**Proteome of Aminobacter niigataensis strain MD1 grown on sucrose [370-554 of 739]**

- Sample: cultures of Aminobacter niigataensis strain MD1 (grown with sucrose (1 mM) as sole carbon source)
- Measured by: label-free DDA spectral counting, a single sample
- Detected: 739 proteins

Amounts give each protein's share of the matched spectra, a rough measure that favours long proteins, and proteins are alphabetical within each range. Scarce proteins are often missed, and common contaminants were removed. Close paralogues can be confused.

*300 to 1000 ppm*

| Gene name | Name |
| --- | --- |
| aroB | 3-dehydroquinate synthase |
| atpG | ATP synthase gamma chain |
| bamD | Outer membrane protein assembly factor BamD |
| bioA | Adenosylmethionine-8-amino-7-oxononanoate aminotransferase |
| carA | Carbamoyl phosphate synthase small chain |
| cysH | Adenosine 5'-phosphosulfate reductase |
| dapB | 4-hydroxy-tetrahydrodipicolinate reductase |
| ddl | D-alanine--D-alanine ligase |
| dxs | 1-deoxy-D-xylulose-5-phosphate synthase |
| efp | Elongation factor P |
| fabH | Beta-ketoacyl-[acyl-carrier-protein] synthase III |
| ftsH | ATP-dependent zinc metalloprotease FtsH |
| GGQ99_000002 | DUF2333 family protein |
| GGQ99_000011 | Glycine betaine/proline transport system ATP-binding protein |
| GGQ99_000026 | MoxR-like ATPase |
| GGQ99_000065 | Xaa-Pro dipeptidase |
| GGQ99_000075 | Lipoprotein |
| GGQ99_000080 | Two-component system phosphate regulon response regulator OmpR |
| GGQ99_000144 | Thioredoxin reductase |
| GGQ99_000277 | Peptide/nickel transport system substrate-binding protein |
| GGQ99_000325 | Homoserine dehydrogenase-like protein |
| GGQ99_000357 | Apple domain-containing protein |
| GGQ99_000371 | Beta-alanine--pyruvate transaminase |
| GGQ99_000518 | Sulfate transport system ATP-binding protein |
| GGQ99_000550 | NADH-quinone oxidoreductase subunit J |
| GGQ99_000556 | Ribonuclease J |
| GGQ99_000632 | 5-methyltetrahydrofolate--homocysteine methyltransferase |
| GGQ99_000669 | 3-oxoacyl-[acyl-carrier-protein] synthase II |
| GGQ99_000671 | Acyl carrier protein AcpXL |
| GGQ99_000692 | Glutaredoxin |
| GGQ99_000714 | Carbon-monoxide dehydrogenase large subunit |
| GGQ99_000730 | Lrp/AsnC family transcriptional regulator |
| GGQ99_000752 | Glutathione reductase |
| GGQ99_000773 | Malate dehydrogenase (Oxaloacetate-decarboxylating)(NADP+) |
| GGQ99_000774 | 3-oxoacyl-[acyl-carrier protein] reductase |
| GGQ99_000845 | Zinc metalloprotease |
| GGQ99_000877 | Dodecin domain-containing protein |
| GGQ99_000923 | Single-stranded DNA-binding protein |
| GGQ99_001104 | Do/DeqQ family serine protease |
| GGQ99_001160 | Outer membrane protein OmpA-like peptidoglycan-associated protein |
| GGQ99_001191 | histidine kinase |
| GGQ99_001237 | Aminotransferase |
| GGQ99_001411 | NADH:ubiquinone oxidoreductase subunit |
| GGQ99_001425 | DUF3126 family protein |
| GGQ99_001429 | Pimeloyl-ACP methyl ester carboxylesterase |
| GGQ99_001451 | Nucleotide-binding universal stress UspA family protein |
| GGQ99_001499 | FeS assembly SUF system protein |
| GGQ99_001501 | Fe-S cluster assembly protein SufD |
| GGQ99_001506 | Serine aminopeptidase S33 domain-containing protein |
| GGQ99_001513 | thioredoxin-dependent peroxiredoxin |
| GGQ99_001516 | Oxidoreductase molybdopterin-binding domain-containing protein |
| GGQ99_001537 | Xaa-Pro aminopeptidase |
| GGQ99_001549 | Enoyl-CoA hydratase domain-containing protein 3, mitochondrial |
| GGQ99_001583 | Outer membrane protein assembly factor BamE (Lipoprotein component of BamABCDE complex) |
| GGQ99_001595 | Riboflavin biosynthesis protein RibD |
| GGQ99_001724 | Enamine deaminase RidA (YjgF/YER057c/UK114 family) |
| GGQ99_001733 | Fumarylacetoacetate (FAA) hydrolase |
| GGQ99_001769 | Riboflavin biosynthesis protein |
| GGQ99_001770 | HAD superfamily hydrolase (TIGR01459 family) |
| GGQ99_001846 | Uncharacterized protein (TIGR00255 family) |
| GGQ99_001850 | 3-oxoacyl-[acyl-carrier-protein] reductase |
| GGQ99_001862 | Cytosolic protein |
| GGQ99_001878 | Cytokinin riboside 5'-monophosphate phosphoribohydrolase |
| GGQ99_001938 | Signal peptidase I |
| GGQ99_001996 | phosphoenolpyruvate--protein phosphotransferase |
| GGQ99_002022 | Tripartite-type tricarboxylate transporter receptor subunit TctC |
| GGQ99_002051 | 3-hydroxybutyryl-CoA dehydrogenase |
| GGQ99_002076 | Cyclohexadieny/prephenate dehydrogenase |
| GGQ99_002096 | Cobaltochelatase subunit CobS |
| GGQ99_002098 | BolA protein |
| GGQ99_002146 | S-formylglutathione hydrolase |
| GGQ99_002219 | CheY-like chemotaxis protein |
| GGQ99_002235 | Phosphate transport system ATP-binding protein |
| GGQ99_002322 | Membrane protein |
| GGQ99_002460 | Transcriptional regulator |
| GGQ99_002474 | Ferredoxin |
| GGQ99_002476 | ATP-dependent RNA helicase SUPV3L1/SUV3 |
| GGQ99_002811 | Purine nucleosidase |
| GGQ99_002814 | PTS system nitrogen regulatory IIA component |
| GGQ99_002836 | Uncharacterized protein (DUF934 family) |
| GGQ99_002859 | L-glyceraldehyde 3-phosphate reductase |
| GGQ99_002868 | Alpha-glucoside transport system permease protein |
| GGQ99_002890 | Pantothenate kinase |
| GGQ99_002892 | GST-like protein |
| GGQ99_002893 | Nodulation protein E |
| GGQ99_002917 | Polar amino acid transport system substrate-binding protein |
| GGQ99_003016 | Fe-S cluster biogenesis protein NfuA |
| GGQ99_003075 | Peptide/nickel transport system substrate-binding protein |
| GGQ99_003184 | NADH dehydrogenase |
| GGQ99_003241 | Dihydrofolate synthase/folylpolyglutamate synthase |
| GGQ99_003246 | tRNA threonylcarbamoyladenosine biosynthesis protein TsaE |
| GGQ99_003286 | DUF1402 family protein |
| GGQ99_003296 | 7-methyl-GTP pyrophosphatase |
| GGQ99_003307 | ParB family chromosome partitioning protein |
| GGQ99_003337 | chorismate mutase |
| GGQ99_003385 | Thioredoxin |
| GGQ99_003538 | histidinol-phosphate transaminase |
| GGQ99_003550 | Alkyl hydroperoxide reductase subunit AhpC |
| GGQ99_003553 | Uncharacterized protein (DUF2147 family) |
| GGQ99_003578 | Surface antigen |
| GGQ99_003617 | Oligopeptidase B |
| GGQ99_003627 | Transcription elongation GreA/GreB family factor |
| GGQ99_003638 | Phosphomannomutase/phosphoglucomutase |
| GGQ99_003652 | Fructose transport system ATP-binding protein |
| GGQ99_003653 | Fructose transport system permease protein |
| GGQ99_003657 | Fructokinase |
| GGQ99_003698 | Hydrogenase maturation factor HypB |
| GGQ99_003716 | Zn-dependent peptidase |
| GGQ99_003895 | Glutamate--cysteine ligase |
| GGQ99_003907 | Cytosine/adenosine deaminase-related metal-dependent hydrolase |
| GGQ99_003929 | Protein involved in polysaccharide export with SLBB domain |
| GGQ99_003947 | 2-dehydropantoate 2-reductase |
| GGQ99_003972 | NitT/TauT family transport system substrate-binding protein |
| GGQ99_004023 | Spermidine/putrescine transport system substrate-binding protein |
| GGQ99_004113 | Septum site-determining protein MinD |
| GGQ99_004150 | YCII-related domain-containing protein |
| GGQ99_004218 | Polar amino acid transport system substrate-binding protein |
| GGQ99_004220 | Universal stress protein |
| GGQ99_004222 | ABC-type amino acid transport substrate-binding protein |
| GGQ99_004399 | Cytochrome c |
| GGQ99_004426 | Enoyl-CoA hydratase |
| GGQ99_004465 | PhoH-like protein |
| GGQ99_004537 | Histidinol-phosphatase |
| GGQ99_004544 | Glutamate synthase (NADPH/NADH) small chain |
| GGQ99_004547 | UTP--glucose-1-phosphate uridylyltransferase |
| GGQ99_004553 | Regulator of protease activity HflC (Stomatin/prohibitin superfamily) |
| GGQ99_004562 | Oligoendopeptidase F |
| GGQ99_004579 | ornithine decarboxylase |
| GGQ99_004599 | Flagellar hook protein FlgE |
| GGQ99_004636 | Acetoin utilization deacetylase AcuC-like enzyme |
| GGQ99_004654 | Ribose transport system substrate-binding protein/inositol transport system substrate-binding protein |
| GGQ99_004657 | Myo-inositol 2-dehydrogenase/D-chiro-inositol 1-dehydrogenase |
| GGQ99_004689 | Anthranilate synthase |
| GGQ99_004711 | DUF1134 domain-containing protein |
| GGQ99_004712 | Histidine phosphotransferase ChpT |
| GGQ99_004856 | Lipid-binding transport protein (Tim44 family) |
| GGQ99_004895 | G3E family GTPase |
| GGQ99_005011 | Ca-activated chloride channel family protein |
| glgB | 1,4-alpha-glucan branching enzyme GlgB |
| glk | Glucokinase |
| gltX | Glutamate--tRNA ligase |
| gmk | Guanylate kinase |
| greA | Transcription elongation factor GreA |
| grpE | Protein GrpE |
| gyrB | DNA gyrase subunit B |
| HNQ97_000405 | Uncharacterized protein |
| HNQ97_000958 | Sorbitol/mannitol transport system substrate-binding protein |
| HNQ97_000960 | Redox protein |
| HNQ97_003183 | NAD(P)-dependent dehydrogenase (Short-subunit alcohol dehydrogenase family) |
| HNQ97_004172 | Microcin C transport system substrate-binding protein |
| HNQ97_005194 | Probable sugar-binding periplasmic protein |
| HNQ97_006226 | aspartate transaminase |
| hpf | Ribosome hibernation promoting factor |
| htpX | Protease HtpX homolog |
| hutU | Urocanate hydratase |
| kdsA | 2-dehydro-3-deoxyphosphooctonate aldolase |
| lepA | Elongation factor 4 |
| ligA | DNA ligase |
| lpxA | Acyl-[acyl-carrier-protein]--UDP-N-acetylglucosamine O-acyltransferase |
| mscL | Large-conductance mechanosensitive channel |
| murB | UDP-N-acetylenolpyruvoylglucosamine reductase |
| murC | UDP-N-acetylmuramate--L-alanine ligase |
| murD | UDP-N-acetylmuramoylalanine--D-glutamate ligase |
| nadA | Quinolinate synthase |
| nadE | Glutamine-dependent NAD(+) synthetase |
| nuoB | NADH-quinone oxidoreductase subunit B |
| nuoI | NADH-quinone oxidoreductase subunit I |
| nusG | Transcription termination/antitermination protein NusG |
| panC | Pantothenate synthetase |
| pfp | Pyrophosphate--fructose 6-phosphate 1-phosphotransferase |
| prfB | Peptide chain release factor 2 |
| prfC | Peptide chain release factor 3 |
| proC | Pyrroline-5-carboxylate reductase |
| purH | Bifunctional purine biosynthesis protein PurH |
| purQ | Phosphoribosylformylglycinamidine synthase subunit PurQ |
| purS | Phosphoribosylformylglycinamidine synthase subunit PurS |
| pyrF | Orotidine 5'-phosphate decarboxylase |
| pyrH | Uridylate kinase |
| rpiA | Ribose-5-phosphate isomerase A |
| rpmE | Large ribosomal subunit protein bL31 |
| rsmH | Ribosomal RNA small subunit methyltransferase H |
| topA | DNA topoisomerase 1 |
| trpC | Indole-3-glycerol phosphate synthase |
| ubiG | Ubiquinone biosynthesis O-methyltransferase |
| yidC | Membrane protein insertase YidC |